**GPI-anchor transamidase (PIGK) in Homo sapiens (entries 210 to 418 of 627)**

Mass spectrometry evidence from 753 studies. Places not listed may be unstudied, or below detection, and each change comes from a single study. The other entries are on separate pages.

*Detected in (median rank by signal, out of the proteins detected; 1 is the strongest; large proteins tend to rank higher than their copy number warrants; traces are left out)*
- Caco-2 cells (Homo sapiens with Severe acute respiratory syndrome coronavirus 2)	#2700 of 5200 (3 studies, 2500 to 3900)
- AC16 cells (Homo sapiens with Severe acute respiratory syndrome coronavirus 2)	#2400 of 4400 (1 study)
- HFF-1 cells (Homo sapiens with Human betaherpesvirus 5)	#2600 of 5100 (1 study)
- BT-20 cells	#2900 of 6000 (2 studies, 2700 to 3100)
- MDA-MB-231 cells	#2800 of 5600 (19 studies, middle half 2300 to 3400)
- stem cell-derived islets	#2500 of 4700 (1 study)
- pelvis bone marrow	#2800 of 5500 (1 study)
- BLM cells	#3300 of 7700 (1 study)
- H1299 cells	#3200 of 7500 (2 studies, 2900 to 3600)
- HEK293 cells	#3100 of 7000 (30 studies, middle half 2700 to 3900)
- HaCaT cells	#3400 of 8400 (3 studies, 2700 to 4000)
- exocrine pancreas parenchyma	#2900 of 5900 (1 study)
- U251 cells	#2800 of 5400 (3 studies, 2300 to 5200)
- skull bone marrow	#2500 of 4300 (1 study)
- 293T cells (Homo sapiens with Severe acute respiratory syndrome coronavirus 2)	#3300 of 7600 (1 study)
- HFF-1 cells (Homo sapiens with Monkeypox virus)	#2100 of 3000 (1 study)
- pericytes	#3000 of 6500 (1 study)
- colon goblet cells	#3100 of 6800 (1 study)
- acute myeloid leukemia cells	#2500 of 4300 (1 study)
- C-28/I2 cells	#2300 of 3800 (1 study)
- neutrophils	#2100 of 3000 (3 studies, 2000 to 2600)
- Ramos cells	#3100 of 6700 (2 studies, 2400 to 3700)
- HT-1080 cells	#2700 of 5000 (5 studies, 2600 to 3900)
- A549 cells (Homo sapiens with Severe acute respiratory syndrome coronavirus 2)	#2800 of 5500 (2 studies, 1800 to 3800)
- induced neurons	#3300 of 7600 (3 studies, 3000 to 3800)
- endometrium	#2400 of 4000 (1 study)
- neural progenitor cells	#3200 of 7300 (3 studies, 2500 to 4500)
- HFFF-TERT fibroblasts	#3100 of 6900 (2 studies, 3000 to 3300)
- Caco-2 cells	#2600 of 4900 (4 studies, 1400 to 4000)
- JJN-3 cells	#3500 of 8400 (1 study)
- A375 cells	#2900 of 6000 (12 studies, middle half 2500 to 3500)
- jejunal enteroids	#3100 of 6700 (1 study)
- KBM-7 cells	#3300 of 7500 (1 study)
- skin organoid epidermis	#3200 of 7100 (1 study)
- iPSC-derived astrocytes (Homo sapiens with JC polyomavirus)	#3300 of 7600 (1 study)
- AML blasts	#2900 of 5800 (2 studies, 1900 to 3900)
- liver metastasis	#3200 of 7000 (1 study)
- MRC-5 cells	#2900 of 5900 (1 study)
- myotubes	#2300 of 3700 (2 studies, 1300 to 3300)
- anterior lens capsule	#2800 of 5500 (1 study)
- U2OS cells	#3100 of 6600 (13 studies, middle half 2700 to 3800)
- skin fibroblasts	#2700 of 5100 (4 studies, 2400 to 3100)
- MDA-MB-468 cells	#3100 of 6700 (3 studies, 3100 to 3600)
- KG-1 cells	#3000 of 6000 (1 study)
- GAMG cells	#3200 of 7000 (2 studies, 3000 to 3400)
- blood outgrowth endothelial cells	#3500 of 8300 (1 study)
- HUVEC-CS cells	#3000 of 5900 (1 study)
- intermediate monocytes	#2500 of 4100 (1 study)
- mesenchymal stem cells	#3200 of 6800 (3 studies, 1600 to 5100)
- pancreatic duct-like organoids	#2800 of 5200 (2 studies, 1800 to 3800)
- ME-1 cells	#2900 of 5800 (1 study)
- articular chondrocytes	#3300 of 7200 (1 study)
- DLD-1 cells	#3700 of 8900 (3 studies, 2500 to 4800)
- coronary artery endothelial cells	#2700 of 4800 (1 study)
- iPSC-derived cardiac cells	#3200 of 6800 (1 study)
- SK-BR-3 cells	#2900 of 5600 (1 study)
- WaGa cells (Homo sapiens with Merkel cell polyomavirus)	#2500 of 4200 (1 study)
- induced pluripotent stem cells	#3400 of 7800 (13 studies, middle half 2600 to 3900)
- HFFF-TERT fibroblasts (Homo sapiens with Vaccinia virus)	#3200 of 6900 (2 studies, 3200 to 3300)
- LUHMES cells	#2700 of 4700 (2 studies, 2500 to 2800)
- OMM2.3 cells	#2200 of 3300 (1 study)
- PC-3 cells	#3100 of 6400 (7 studies, 1800 to 3700)
- SK-N-BE(2)-C cells	#2700 of 4700 (1 study)
- Kasumi-1 cells	#3000 of 5900 (1 study)
- Tig120 fibroblasts	#2300 of 3500 (1 study)
- 1321N1 cells	#4100 of 11000 (1 study)
- NALM-6 cells	#3500 of 8100 (1 study)
- stem cell-derived cerebral organoids	#2900 of 5600 (1 study)
- KM12C cells	#3200 of 6800 (1 study)
- SW1463 cells	#3600 of 8600 (1 study)
- cardiac organoids	#2900 of 5200 (2 studies, 2500 to 3200)
- HEK293T cells	#3100 of 6300 (26 studies, middle half 2800 to 3400)
- liver sinusoidal endothelial cells	#3300 of 6800 (1 study)
- A549-ACE2 cells	#3100 of 6000 (2 studies, 2900 to 3200)
- MRC-5 cells (Homo sapiens with Simian adenovirus Y25 with Severe acute respiratory syndrome coronavirus 2)	#3000 of 5900 (1 study)
- embryoid bodies	#3900 of 9500 (1 study)
- MCF-7 cells	#3300 of 6900 (15 studies, middle half 2500 to 3700)
- hTERT RPE-1 cells	#3500 of 7800 (2 studies, 2600 to 4400)
- exocrine pancreas	#3000 of 5800 (2 studies, 2600 to 3500)
- Mono-Mac-6 cells	#3100 of 6000 (1 study)
- Ewing sarcoma xenograft tumors (Homo sapiens with Mus musculus)	#3000 of 5600 (1 study)
- PLB-985 cells	#3100 of 5900 (1 study)
- BT40 cells	#2700 of 4600 (1 study)
- iPSC-derived cardiomyocyte differentiation culture	#2700 of 4400 (1 study)
- PeTa cells	#2400 of 3700 (1 study)
- endothelial cells	#2600 of 4300 (1 study)
- MUTZ-3 cells	#2600 of 4200 (1 study)
- iPSC-derived podocytes	#2400 of 3400 (1 study)
- OPM-2 cells	#3600 of 8100 (1 study)
- choroid plexus organoids	#3200 of 6300 (1 study)
- blood	#2400 of 3400 (1 study)
- liver endothelial cells	#3700 of 8400 (1 study)
- IGROV1 cells	#2900 of 5200 (1 study)
- U937 cells	#3000 of 5400 (4 studies, 1400 to 4700)
- trophectoderm-like cells	#3800 of 8600 (1 study)
- HT-29 cells	#3700 of 8300 (4 studies, 480 to 4100)
- Hep3B2.1-7 cells	#3300 of 6600 (1 study)
- MEG-01 cells	#3500 of 7300 (2 studies, 3300 to 3600)
- pluripotent stem cells	#3100 of 5600 (1 study)
- SW1990 cells	#3400 of 7000 (1 study)
- synovial membrane	#3400 of 7000 (1 study)
- A549 cells	#3400 of 6700 (20 studies, middle half 2600 to 3900)
- SK-HEP-1 cells	#2500 of 3600 (1 study)
- iPSC-derived microglia	#3400 of 6700 (2 studies, 3300 to 3500)
- THP-1 macrophages	#3100 of 5500 (5 studies, 2400 to 3400)
- Flp-In 293 cells	#3600 of 7700 (1 study)
- aortic endothelial cells	#3800 of 8600 (1 study)
- brain endothelial cells	#3800 of 8500 (1 study)
- BT-474 cells	#3600 of 7700 (2 studies, 3500 to 3800)
- ERα-CALUX cells	#2800 of 4700 (1 study)
- A549-ACE2 cells (Homo sapiens with Severe acute respiratory syndrome-related coronavirus)	#3100 of 5700 (1 study)
- MCF10A cells	#3500 of 7200 (5 studies, 2700 to 4100)
- cardiac endothelial cells	#3800 of 8400 (1 study)
- A549-ACE2 cells (Homo sapiens with Severe acute respiratory syndrome coronavirus 2)	#3200 of 6000 (2 studies, 3000 to 3400)
- SK-MEL-239 cells	#2800 of 4700 (1 study)
- HEK293T cells (Homo sapiens with Severe acute respiratory syndrome coronavirus 2)	#3000 of 5200 (1 study)
- SKOV3-IP1 cells	#3300 of 6300 (1 study)
- NCI-H2030 cells	#3100 of 5600 (2 studies, 2900 to 3300)
- patient-derived tumoroids	#3400 of 6600 (1 study)
- T cells	#3100 of 5400 (1 study)
- intracellular in epithelial cells (Pseudomonas aeruginosa with Homo sapiens)	#2700 of 4200 (1 study)
- BJ-5ta cells	#3400 of 6400 (1 study)
- SK-OV-3 cells	#2900 of 4900 (2 studies, 2900 to 3000)
- pluripotent stem cell-derived neurons	#2700 of 4100 (1 study)
- NCI-H929 cells	#3900 of 8500 (1 study)
- kidney organoids	#2700 of 4200 (1 study)
- kidney endothelial cells	#3900 of 8500 (1 study)
- T-ALL cells	#3700 of 7500 (1 study)
- LGG275 astrocytoma cells	#3100 of 5300 (1 study)
- MM6 cells	#3300 of 5900 (1 study)
- SET-2 cells	#3300 of 5900 (1 study)
- MOLM-13 cells	#3200 of 5800 (3 studies, 1700 to 3300)
- iPSC-derived neural cells	#3900 of 8300 (1 study)
- intestinal epithelial cell monolayers	#3100 of 5500 (1 study)
- lung tumor	#3400 of 6600 (3 studies, 2300 to 4400)
- NIH:OVCAR-3 cells	#3000 of 4900 (1 study)
- pericytes (Homo sapiens with Human immunodeficiency virus 1 with Severe acute respiratory syndrome coronavirus 2)	#3400 of 6500 (1 study)
- 451Lu cells	#2700 of 4000 (1 study)
- stem cell-derived cardiomyocyte aggregates	#2700 of 4000 (1 study)
- gastric cancer cell lines	#3700 of 7500 (1 study)
- HLE-B3 cells	#2900 of 4600 (1 study)
- limbal epithelial stem cells	#2700 of 4100 (1 study)
- transplanted colon organoids	#3500 of 6700 (1 study)
- breast tumor	#2900 of 4600 (3 studies, 2700 to 3700)
- pericytes (Homo sapiens with Severe acute respiratory syndrome coronavirus 2)	#3500 of 6500 (1 study)
- heart	#2800 of 4300 (2 studies, 2800 to 2900)
- substantia nigra	#3100 of 5200 (1 study)
- KGN cells	#2900 of 4600 (2 studies, 2800 to 3100)
- WM239A cells	#3700 of 7200 (1 study)
- SIG-M5 cells	#3300 of 5800 (1 study)
- NB4 cells	#3000 of 4900 (2 studies, 2600 to 3500)
- HaCaT cells (Homo sapiens with Human alphaherpesvirus 1)	#3300 of 5800 (1 study)
- RPE1 cells	#3100 of 5100 (2 studies, 2800 to 3500)
- PL-21 cells	#3300 of 5700 (1 study)
- peripheral blood mononuclear cells	#3500 of 6300 (3 studies, 3200 to 4200)
- OVCAR-8 cells	#3500 of 6300 (2 studies, 2500 to 4500)
- kidney	#3500 of 6400 (1 study)
- embryonic stem cells	#4000 of 8100 (4 studies, 2800 to 4200)
- lung endothelial cells	#4100 of 8500 (1 study)
- HAP1 cells	#3700 of 7100 (9 studies, middle half 3300 to 3900)
- KG-1a cells	#3400 of 6000 (1 study)
- tumor	#3500 of 6200 (1 study)
- medulloblastoma tumor	#4000 of 8300 (1 study)
- OCI-AML3 cells	#3400 of 6000 (1 study)
- HCC1937 cells	#2800 of 4100 (1 study)
- colon mucosa	#3100 of 4900 (1 study)
- aortic smooth muscle cells	#3200 of 5300 (1 study)
- AsPC-1 cells	#3700 of 6700 (1 study)
- pancreatic stellate cells	#2900 of 4200 (1 study)
- iPSC-derived macrophages	#3600 of 6400 (2 studies, 2500 to 4600)
- skin	#3100 of 4800 (3 studies, 2700 to 3800)
- LS174T cells	#3500 of 6000 (1 study)
- tumor pericytes	#3300 of 5600 (1 study)
- TIG-3 cells	#3700 of 6700 (1 study)
- cerebral cortex	#3500 of 6100 (2 studies, 3400 to 3700)
- iPSC-derived midbrain progenitor cells	#3700 of 6700 (1 study)
- vertebra	#3400 of 5700 (1 study)
- kidney tubules	#3200 of 5000 (1 study)
- A549 cells (Homo sapiens with Influenza B virus)	#3300 of 5300 (1 study)
- colon	#3400 of 5600 (2 studies, 2900 to 3900)
- HEL92.1.7 cells	#3500 of 5800 (1 study)
- fibroblasts (Homo sapiens with human cytomegalovirus)	#3700 of 6600 (1 study)
- MV4-11 cells	#3800 of 7000 (4 studies, 1500 to 3900)
- cholangiocytes	#3900 of 7500 (1 study)
- LPS141 cells	#3700 of 6600 (1 study)
- HCT116 cells	#3700 of 6700 (16 studies, middle half 3000 to 4100)
- bronchial epithelial cells	#3400 of 5500 (1 study)
- medulloblastoma	#4000 of 7700 (2 studies)
- cervical squamous cell carcinoma cells	#3600 of 6300 (1 study)
- left ventricle	#3600 of 6200 (3 studies, 2600 to 3900)
- HCCLM3 cells	#3500 of 5800 (1 study)
- MOLT-4 cells	#3600 of 6100 (1 study)
- gingival fibroblasts (Homo sapiens with Human alphaherpesvirus 1)	#3300 of 5200 (1 study)
- colon organoids	#4000 of 7500 (1 study)
- GSC456 glioblastoma stem cells	#3900 of 7000 (1 study)
- microglia	#3900 of 7200 (1 study)
- N/TERT keratinocytes	#3200 of 4700 (1 study)
- HFFF-TERT fibroblasts (Homo sapiens with human cytomegalovirus)	#3500 of 5800 (1 study)
- A-498 cells	#4000 of 7400 (1 study)
- HBEC3-KT cells	#3100 of 4600 (1 study)
- THP-1 cells (Homo sapiens with Semliki Forest virus)	#3300 of 4900 (1 study)
- foreskin fibroblasts	#3200 of 4800 (1 study)
- UM-UC-3 cells	#3300 of 5200 (1 study)
- skull	#3300 of 5100 (1 study)
- OVSAHO cells	#3300 of 5000 (1 study)
- melanoma	#4000 of 7400 (2 studies, 3300 to 4800)
- midbrain organoids	#3700 of 6300 (1 study)
- ES-2 cells	#3300 of 4800 (1 study)
- TEX cells	#3900 of 6800 (1 study)